Proteins co-purifying with FLAG-tagged GTPBP5 from human HEK293T cell mitochondria

GTPBP5, encoded by the MTG2 gene, is an Obg-family GTPase that works in mitochondria. To find its partners, FLAG-tagged GTPBP5 was expressed from a doxycycline-inducible construct in HEK293T Flp-In T-REx cells. Mitochondria were then isolated and subjected to anti-FLAG immunoprecipitation. The same pull-down from parental cells without a FLAG-tagged protein served as the background control.

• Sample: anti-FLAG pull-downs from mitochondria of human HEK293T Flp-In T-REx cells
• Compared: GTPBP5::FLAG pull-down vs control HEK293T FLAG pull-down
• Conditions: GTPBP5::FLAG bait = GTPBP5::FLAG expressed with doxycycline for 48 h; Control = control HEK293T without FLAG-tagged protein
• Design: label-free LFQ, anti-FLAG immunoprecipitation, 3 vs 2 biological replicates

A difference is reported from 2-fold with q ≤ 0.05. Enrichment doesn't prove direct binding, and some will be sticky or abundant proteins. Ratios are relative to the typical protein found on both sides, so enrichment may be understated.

Of 290 proteins compared, 86 were enriched.

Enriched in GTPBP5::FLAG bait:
symbol	description	fold	q
MIEF1	Mitochondrial ribosome and complex I assembly factor AltMIEF1	81x	0.0001
MRPL53	Large ribosomal subunit protein mL53	45x	0.0001
MRPL3	Large ribosomal subunit protein uL3m	39x	0.0002
MRPL37	Large ribosomal subunit protein mL37	32x	0.0001
MRPL20	Large ribosomal subunit protein bL20m	31x	0.0003
MRPL49	Large ribosomal subunit protein mL49	29x	0.0001
MRPL43	Large ribosomal subunit protein mL43	28x	0.0001
MRPL17	Large ribosomal subunit protein bL17m	26x	0.0001
MRPL39	Large ribosomal subunit protein mL39	25x	0.0001
MRPL22	Large ribosomal subunit protein uL22m	25x	0.0001
MRPL50	Large ribosomal subunit protein mL50	24x	0.0002
AIFM1	Apoptosis-inducing factor 1, mitochondrial	24x	0.0002
MRPL11	Large ribosomal subunit protein uL11m	22x	0.0001
MRPL16	Large ribosomal subunit protein uL16m	22x	0.0001
MRPL13	Large ribosomal subunit protein uL13m	21x	0.0001
MRPL47	Large ribosomal subunit protein uL29m	21x	0.0002
MRPL48	Large ribosomal subunit protein mL48	21x	0.0001
MRPL9	Large ribosomal subunit protein bL9m	20x	0.0001
MRPL52	Large ribosomal subunit protein mL52	19x	0.0003
MRPL46	Large ribosomal subunit protein mL46	19x	0.0001
MRPL44	Large ribosomal subunit protein mL44	17x	0.0002
B4DLN1	Mitochondrial dicarboxylate carrier	16x	0.0004
MRPL23	Large ribosomal subunit protein uL23m	16x	0.0002
MRPL15	Large ribosomal subunit protein uL15m	15x	0.0002
MRPL40	Large ribosomal subunit protein mL40	15x	0.0002
MRPL4	Large ribosomal subunit protein uL4m	15x	0.0002
DNAJA3	DnaJ homolog subfamily A member 3, mitochondrial	15x	0.0002
MRPL45	Large ribosomal subunit protein mL45	15x	0.0002
MRPL19	Large ribosomal subunit protein bL19m	14x	0.0003
MRPL33	Large ribosomal subunit protein bL33m	14x	0.0003
MRPL2	Large ribosomal subunit protein uL2m	13x	0.0003
HSPD1	60 kDa heat shock protein, mitochondrial	13x	0.004
MRPL57	Large ribosomal subunit protein mL63	13x	0.0003
MRPL28	Large ribosomal subunit protein bL28m	12x	0.0002
MRPL51	Large ribosomal subunit protein mL51	12x	0.0002
MRPS30	Large ribosomal subunit protein mL65	12x	0.0006
MRPL38	Large ribosomal subunit protein mL38	11x	0.0003
TUBB4B/TUBB4A	Tubulin beta-4B chain	11x	0.0005
MRPL21	Large ribosomal subunit protein bL21m	11x	0.0003
MRPL24	Large ribosomal subunit protein uL24m	11x	0.001
MRPL55	Large ribosomal subunit protein mL55	10x	0.0003
GADD45GIP1	Large ribosomal subunit protein mL64	10x	0.0003
MRPL14	Large ribosomal subunit protein uL14m	9.7x	0.0005
ATP1A1	Sodium/potassium-transporting ATPase subunit alpha-1	9.3x	0.001
MRPS18A	Large ribosomal subunit protein mL66	8.2x	0.0006
IRS4	Insulin receptor substrate 4	7.4x	0.001
MRPL41	Large ribosomal subunit protein mL41	7.3x	0.0006
MRPL34	Large ribosomal subunit protein bL34m	6.6x	0.001
TIMM50	Mitochondrial import inner membrane translocase subunit TIM50	5.3x	0.002
SLC25A5	ADP/ATP translocase 2	4.8x	0.003
AFG3L2	Mitochondrial inner membrane m-AAA protease component AFG3L2	4.8x	0.007
HAX1	HCLS1-associated protein X-1	4.8x	0.007
TUBB	Tubulin beta chain	4.7x	0.005
RPN1	Dolichyl-diphosphooligosaccharide--protein glycosyltransferase subunit 1	4.7x	0.008
SLC25A6	ADP/ATP translocase 3	4.6x	0.004
TUFM	Elongation factor Tu, mitochondrial	4.5x	0.004
HSPA8	Heat shock cognate 71 kDa protein	4x	0.01
HSPA9	Stress-70 protein, mitochondrial	3.7x	0.04
CLPB	Mitochondrial disaggregase	3.1x	0.02
ATAD3A	ATPase family AAA domain-containing protein 3A	3x	0.02
CALU	Calumenin	2.9x	0.03
HSPA1B/HSPA1A	Heat shock 70 kDa protein 1B	2.7x	0.02

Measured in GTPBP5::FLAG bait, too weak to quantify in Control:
gene name	description	replicates detected
MTG2	Mitochondrial ribosome-associated GTPase 2	3/3
NSUN4	5-cytosine rRNA methyltransferase NSUN4	3/3
MTERF4	Transcription termination factor 4, mitochondrial	3/3
MRM2	rRNA methyltransferase 2, mitochondrial	3/3
MTG1	Mitochondrial ribosome-associated GTPase 1	3/3
MRPL10	Large ribosomal subunit protein uL10m	3/3
MALSU1	Mitochondrial assembly of ribosomal large subunit protein 1	3/3
COQ8A	Atypical kinase COQ8A, mitochondrial	3/3
SLC25A22	Mitochondrial glutamate carrier 1	3/3
RMDN3	Regulator of microtubule dynamics protein 3	3/3
ALDH1B1	Aldehyde dehydrogenase X, mitochondrial	3/3
SLC25A1	Tricarboxylate transport protein, mitochondrial	3/3
NTPCR	Cancer-related nucleoside-triphosphatase	3/3
IARS2	Isoleucine--tRNA ligase, mitochondrial	3/3
MTFR1L	Mitochondrial fission regulator 1-like	3/3
VARS2	Valine--tRNA ligase, mitochondrial	3/3
RNH1	Ribonuclease inhibitor	3/3
HIGD1A	HIG1 domain family member 1A, mitochondrial	3/3
ERC1	ELKS/Rab6-interacting/CAST family member 1	3/3
CCDC47	PAT complex subunit CCDC47	3/3
SFXN2	Sideroflexin-2	3/3
SUCLG1	Succinate--CoA ligase [ADP/GDP-forming] subunit alpha, mitochondrial	3/3
SUCLA2	Succinate--CoA ligase [ADP-forming] subunit beta, mitochondrial	3/3
CNP	2',3'-cyclic-nucleotide 3'-phosphodiesterase	3/3

Most enriched rows are proteins of the large mitoribosomal subunit, including mL65 (gene MRPS30), which despite its gene name belongs to the large subunit. Several late-stage large-subunit assembly factors were found only with the bait: NSUN4 and its partner MTERF4, the methyltransferase MRM2, the GTPase MTG1 and MALSU1. Abundant mitochondrial proteins such as AIFM1 and membrane carriers are also enriched and may be nonspecific binders rather than true partners.